**Akkermansia muciniphila Amuc_1703, Ferritin**

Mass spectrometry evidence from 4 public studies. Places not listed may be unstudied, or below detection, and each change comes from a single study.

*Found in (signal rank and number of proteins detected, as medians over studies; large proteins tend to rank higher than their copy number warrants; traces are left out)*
- cultured cells: rank 310 of 950 (2 studies, 28 to 590)
- feces (Mus musculus with Bacteroides caecimuris with Akkermansia muciniphila): rank 2600 of 3900 (1 study)

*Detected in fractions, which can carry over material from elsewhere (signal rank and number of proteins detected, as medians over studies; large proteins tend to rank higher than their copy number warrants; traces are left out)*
- cultured cells, EV-free supernatant: rank 69 of 1000 (1 study)

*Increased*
- added Akkermansia muciniphila vs Bacteroides caecimuris alone, in control mice [feces of gnotobiotic mice colonized with Bacteroides caecimuris]: quantified only in wild type, +Akkermansia (n=6)
- added Akkermansia muciniphila vs Bacteroides caecimuris alone, in Hsp60-deleted mice [feces of gnotobiotic mice colonized with Bacteroides caecimuris]: quantified only in Hsp60 deletion, +Akkermansia (n=6)

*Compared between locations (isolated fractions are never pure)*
- extracellular vesicles vs EV-free supernatant [secreted fractions of Akkermansia muciniphila culture medium]: 6.2× lower (n=3)